Title: Soluble proteome of E. coli ΔmetC expressing plasmid-borne metC in minimal medium [1-520 of 2082]

E. coli lacking metC, the cystathionine beta-lyase gene needed to make methionine, was complemented with the natural metC gene from a plasmid collection and grown in minimal medium to stationary phase. Cells were split into soluble and insoluble fractions, and this page covers the soluble fraction.

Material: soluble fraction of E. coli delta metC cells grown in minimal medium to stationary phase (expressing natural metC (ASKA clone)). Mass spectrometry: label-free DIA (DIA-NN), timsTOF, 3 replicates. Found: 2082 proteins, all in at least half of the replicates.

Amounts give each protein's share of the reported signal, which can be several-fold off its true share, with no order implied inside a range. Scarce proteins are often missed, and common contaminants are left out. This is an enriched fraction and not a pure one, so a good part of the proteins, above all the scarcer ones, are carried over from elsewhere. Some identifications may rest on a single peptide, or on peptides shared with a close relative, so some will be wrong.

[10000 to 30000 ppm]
- gapA [P0A9B2]
- metC [P06721]
- rplB [P60422]
- rpsE [P0A7W1]
- tufA [P0CE47]

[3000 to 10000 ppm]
- aceA [P0A9G6]
- aceB [P08997]
- aceE [P0AFG8]
- ahpC [P0AE08]
- asd [P0A9Q9]
- aspC [P00509]
- crr [P69783]
- cysK [P0ABK5]
- eno [P0A6P9]
- fusA [P0A6M8]
- gdhA [P00370]
- glnA [P0A9C5]
- gltA [P0ABH7]
- glyA [P0A825]
- gnd [P00350]
- gpmA [P62707]
- grcA [P68066]
- groEL [P0A6F5]
- groES [P0A6F9]
- hupA [P0ACF0]
- icd [P08200]
- ilvC [P05793]
- livJ [P0AD96]
- mdh [P61889]
- metE [P25665]
- metK [P0A817]
- pflB [P09373]
- pgk [P0A799]
- pyrB [P0A786]
- pyrI [P0A7F3]
- ridA [P0AF93]
- rplA [P0A7L0]
- rplD [P60723]
- rplE [P62399]
- rplF [P0AG55]
- rplI [P0A7R1]
- rplJ [P0A7J3]
- rplK [P0A7J7]
- rplM [P0AA10]
- rplN [P0ADY3]
- rplO [P02413]
- rplQ [P0AG44]
- rplS [P0A7K6]
- rplT [P0A7L3]
- rplV [P61175]
- rplX [P60624]
- rplY [P68919]
- rpmB [P0A7M2]
- rpmD [P0AG51]
- rpmG [P0A7N9]
- rpmH [P0A7P5]
- rpmI [P0A7Q1]
- rpoA [P0A7Z4]
- rpsA [P0AG67]
- rpsB [P0A7V0]
- rpsC [P0A7V3]
- rpsD [P0A7V8]
- rpsG [P02359]
- rpsH [P0A7W7]
- rpsI [P0A7X3]
- rpsJ [P0A7R5]
- rpsK [P0A7R9]
- rpsM [P0A7S9]
- rpsQ [P0AG63]
- rpsR [P0A7T7]
- rpsS [P0A7U3]
- serA [P0A9T0]
- sucC [P0A836]
- tabA [P0AF96]
- tpx [P0A862]
- tsf [P0A6P1]
- zinT [P76344]
- znuA [P39172]

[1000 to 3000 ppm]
- aceF [P06959]
- acnB [P36683]
- adhE [P0A9Q7]
- adk [P69441]
- arcA [P0A9Q1]
- argD [P18335]
- argG [P0A6E4]
- aroG [P0AB91]
- asnS [P0A8M0]
- atpA [P0ABB0]
- atpD [P0ABB4]
- bcp [P0AE52]
- can [P61517]
- carA [P0A6F1]
- carB [P00968]
- clpP [P0A6G7]
- copA [Q59385]
- dapD [P0A9D8]
- deoD [P0ABP8]
- dnaK [P0A6Y8]
- dppA [P23847]
- eda [P0A955]
- entB [P0ADI4]
- entC [P0AEJ2]
- entE [P10378]
- fabA [P0A6Q3]
- fabB [P0A953]
- fabD [P0AAI9]
- fabG [P0AEK2]
- fabI [P0AEK4]
- fkpA [P45523]
- folE [P0A6T5]
- galU [P0AEP3]
- gatZ [P0C8J8]
- ghrB [P37666]
- glmS [P17169]
- glnB [P0A9Z1]
- gltB [P09831]
- gltD [P09832]
- gltX [P04805]
- grpE [P09372]
- grxD [P0AC69]
- gstB [P0ACA7]
- guaB [P0ADG7]
- hcxB [P30178]
- hemL [P23893]
- hisG [P60757]
- hisJ [P0AEU0]
- hns [P0ACF8]
- hupB [P0ACF4]
- ibpA [P0C054]
- ihfB [P0A6Y1]
- ileS [P00956]
- infA [P69222]
- infB [P0A705]
- infC [P0A707]
- iscS [P0A6B7]
- kdsA [P0A715]
- livK [P04816]
- lpdA [P0A9P0]
- lrp [P0ACJ0]
- luxS [P45578]
- lysS [P0A8N3]
- mdoG [P33136]
- minD [P0AEZ3]
- minE [P0A734]
- moaB [P0AEZ9]
- mreB [P0A9X4]
- ndk [P0A763]
- ompA [P0A910]
- oppA [P23843]
- osmY [P0AFH8]
- pepA [P68767]
- pepD [P15288]
- pfkA [P0A796]
- pgi [P0A6T1]
- pgl [P52697]
- pheT [P07395]
- pliG [P76002]
- pnp [P05055]
- ppc [P00864]
- ppiB [P23869]
- prs [P0A717]
- pta [P0A9M8]
- ptsH [P0AA04]
- ptsI [P08839]
- purA [P0A7D4]
- purC [P0A7D7]
- purT [P33221]
- pykA [P21599]
- pykF [P0AD61]
- pyrC [P05020]
- rho [P0AG30]
- ribE [P61714]
- rplC [P60438]
- rplL [P0A7K2]
- rplP [P0ADY7]
- rplR [P0C018]
- rplU [P0AG48]
- rpmA [P0A7L8]
- rpmC [P0A7M6]
- rpmE [P0A7M9]
- rpmF [P0A7N4]
- rpoB [P0A8V2]
- rpoC [P0A8T7]
- rpsF [P02358]
- rpsL [P0A7S3]
- rpsN [P0AG59]
- rpsO [P0ADZ4]
- rpsP [P0A7T3]
- rpsT [P0A7U7]
- rpsU [P68679]
- secB [P0AG86]
- serC [P23721]
- slyB [P0A905]
- slyD [P0A9K9]
- stpA [P0ACG1]
- sucB [P0AFG6]
- talB [P0A870]
- thrA [P00561]
- thrC [P00934]
- thrS [P0A8M3]
- tig [P0A850]
- tktA [P27302]
- tmaR [P0A8M6]
- tpiA [P0A858]
- trpC [P00909]
- trxA [P0AA25]
- trxB [P0A9P4]
- tyrS [P0AGJ9]
- udp [P12758]
- upp [P0A8F0]
- uspA [P0AED0]
- yajQ [P0A8E7]
- ydfZ [P64463]
- yfbU [P0A8W8]
- yfgD [P76569]
- yggX [P0A8P3]
- ygiN [P0ADU2]
- ykgM [P0A7N1]
- ykgO [Q2EEQ2]
- yncE [P76116]

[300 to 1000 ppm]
- accA [P0ABD5]
- accB [P0ABD8]
- accC [P24182]
- accD [P0A9Q5]
- ackA [P0A6A3]
- acnA [P25516]
- acpP [P0A6A8]
- acuI [P26646]
- ahpF [P35340]
- alaS [P00957]
- aldA [P25553]
- amn [P0AE12]
- apt [P69503]
- argC [P11446]
- argH [P11447]
- argI [P04391]
- argT [P09551]
- aroA [P0A6D3]
- aroB [P07639]
- aroC [P12008]
- aroD [P05194]
- aroF [P00888]
- aroK [P0A6D7]
- artJ [P30860]
- asnA [P00963]
- asnB [P22106]
- aspS [P21889]
- atpG [P0ABA6]
- atpH [P0ABA4]
- avtA [P09053]
- bglA [Q46829]
- bhsA [P0AB40]
- bipA [P0DTT0]
- chrR [P0AGE6]
- clpB [P63284]
- clpX [P0A6H1]
- codA [P25524]
- corC [P0AE78]
- cpxR [P0AE88]
- crl [P24251]
- crp [P0ACJ8]
- cspA [P0A9X9]
- cspB [P36995]
- cspC [P0A9Y6]
- cspG [P0A978]
- cspI [P0A986]
- csrA [P69913]
- cysD [P21156]
- cysI [P17846]
- cysJ [P38038]
- cysN [P23845]
- cysP [P16700]
- cysS [P21888]
- dapA [P0A6L2]
- dcp [P24171]
- degP [P0C0V0]
- deoC [P0A6L0]
- dkgA [Q46857]
- efeO [P0AB24]
- elbB [P0ABU5]
- entA [P15047]
- entF [P11454]
- ettA [P0A9W3]
- fabF [P0AAI5]
- fabH [P0A6R0]
- fbaA [P0AB71]
- fbaB [P0A991]
- fbp [P0A993]
- fis [P0A6R3]
- fldA [P61949]
- fliC [P04949]
- folD [P24186]
- frr [P0A805]
- ftnA [P0A998]
- ftsZ [P0A9A6]
- fumA [P0AC33]
- fur [P0A9A9]
- galF [P0AAB6]
- galM [P0A9C3]
- gatA [P69828]
- gatY [P0C8J6]
- gcvT [P27248]
- ghrA [P75913]
- glgC [P0A6V1]
- glmM [P31120]
- glmU [P0ACC7]
- glnH [P0AEQ3]
- glnS [P00962]
- gloA [P0AC81]
- gltI [P37902]
- glyQ [P00960]
- glyS [P00961]
- gmhA [P63224]
- gnsB [P77695]
- gor [P06715]
- gpt [P0A9M5]
- greA [P0A6W5]
- grxB [P0AC59]
- grxC [P0AC62]
- gshB [P04425]
- gstA [P0A9D2]
- guaA [P04079]
- guaC [P60560]
- gyrA [P0AES4]
- gyrB [P0AES6]
- hchA [P31658]
- hdhA [P0AET8]
- hisA [P10371]
- hisB [P06987]
- hisC [P06986]
- hisD [P06988]
- hisF [P60664]
- hisH [P60595]
- hisS [P60906]
- hldD [P67910]
- hldE [P76658]
- hslU [P0A6H5]
- hslV [P0A7B8]
- htpG [P0A6Z3]
- ibaG [P0A9W6]
- ihfA [P0A6X7]
- ilvB [P08142]
- ilvE [P0AB80]
- ilvH [P00894]
- ivy [P0AD59]
- katG [P13029]
- ldhA [P52643]
- leuA [P09151]
- leuB [P30125]
- leuC [P0A6A6]
- leuD [P30126]
- leuS [P07813]
- lon [P0A9M0]
- lpp [P69776]
- lpxA [P0A722]
- ltaE [P75823]
- lysC [P08660]
- maeB [P76558]
- manA [P00946]
- manX [P69797]
- map [P0AE18]
- menB [P0ABU0]
- metAS [P07623]
- metB [P00935]
- metF [P0AEZ1]
- metG [P00959]
- metH [P13009]
- metL [P00562]
- metQ [P28635]
- mscS [P0C0S1]
- mukB [P22523]
- murA [P0A749]
- nadE [P18843]
- narL [P0AF28]
- nfsB [P38489]
- nrdA [P00452]
- nrdB [P69924]
- nusA [P0AFF6]
- nusG [P0AFG0]
- ompR [P0AA16]
- panB [P31057]
- panC [P31663]
- pdxB [P05459]
- pdxH [P0AFI7]
- pdxJ [P0A794]
- pepB [P37095]
- pepN [P04825]
- pepQ [P21165]
- pfkB [P06999]
- pgm [P36938]
- pheA [P0A9J8]
- pheS [P08312]
- phoP [P23836]
- phoU [P0A9K7]
- pntA [P07001]
- potD [P0AFK9]
- potF [P31133]
- ppa [P0A7A9]
- ppsA [P23538]
- prfB [P07012]
- prlC [P27298]
- proA [P07004]
- proS [P16659]
- psd [P0A8K1]
- purB [P0AB89]
- purD [P15640]
- purE [P0AG18]
- purF [P0AG16]
- purH [P15639]
- purL [P15254]
- purU [P37051]
- pyrF [P08244]
- pyrG [P0A7E5]
- pyrH [P0A7E9]
- rbfA [P0A7G2]
- rbsB [P02925]
- rcsB [P0DMC7]
- rdgB [P52061]
- recA [P0A7G6]
- rfbA [P37744]
- rfbC [P37745]
- rfbD [P37760]
- ribC [P0AFU8]
- rimM [P0A7X6]
- rimO [P0AEI4]
- rlmB [P63177]
- rlmI [P75876]
- rluB [P37765]
- rnb [P30850]
- rnc [P0A7Y0]
- rne [P21513]
- rnr [P21499]
- rpiA [P0A7Z0]
- rplW [P0ADZ0]
- rpoD [P00579]
- rraA [P0A8R0]
- rsfS [P0AAT6]
- sdhA [P0AC41]
- secA [P10408]
- serS [P0A8L1]
- skp [P0AEU7]
- sodA [P00448]
- sodB [P0AGD3]
- speA [P21170]
- speD [P0A7F6]
- speE [P09158]
- ssb [P0AGE0]
- sspA [P0ACA3]
- sstT [P0AGE4]
- sucA [P0AFG3]
- sucD [P0AGE9]
- sufC [P77499]
- suhB [P0ADG4]
- surA [P0ABZ6]
- tas [P0A9T4]
- thiC [P30136]
- thiD [P76422]
- thiE [P30137]
- thiG [P30139]
- thiM [P76423]
- thrB [P00547]
- tnaA [P0A853]
- tolB [P0A855]
- trmB [P0A8I5]
- trpA [P0A877]
- trpB [P0A879]
- trpE [P00895]
- trpGD [P00904]
- trpS [P00954]
- tsuB [P33014]
- tyrA [P07023]
- tyrB [P04693]
- udk [P0A8F4]
- ushA [P07024]
- uspD [P0AAB8]
- uspF [P37903]
- uspG [P39177]
- valS [P07118]
- wrbA [P0A8G6]
- yaeH [P62768]
- yajC [P0ADZ7]
- ybaK [P0AAR3]
- ybdZ [P18393]
- ybgI [P0AFP6]
- ybiB [P30177]
- ybiS [P0AAX8]
- ybiX [P75779]
- yccU [P75874]
- ycdX [P75914]
- ycdY [P75915]
- yceH [P29217]
- ycfP [P0A8E1]
- ycgM [P76004]
- ychF [P0ABU2]
- yciI [P0AB55]
- yciO [P0AFR4]
- ydfG [P39831]
- ydgH [P76177]
- ydhF [P76187]
- ydhR [P0ACX3]
- ydjA [P0ACY1]
- yeaD [P39173]
- yebC [P0A8A0]
- yedF [P0AA31]
- yeeZ [P0AD12]
- yfiF [P0AGJ5]
- ygfZ [P0ADE8]
- yggE [P0ADS6]
- yhbS [P63417]
- yhbY [P0AGK4]
- yheS [P63389]
- yhfA [P0ADX1]
- yhgF [P46837]
- yibL [P0ADK8]
- yidR [P31455]
- yjgM [P39337]
- yoaB [P0AEB7]
- yqjH [Q46871]
- zapB [P0AF36]
- zwf [P0AC53]

MetC, expressed from the plasmid, is the single most abundant protein, well above elongation factor Tu and glyceraldehyde-3-phosphate dehydrogenase. Ribosomal proteins and glycolytic and central metabolic enzymes make up much of the rest of the top of the list, as expected for a cytoplasmic extract.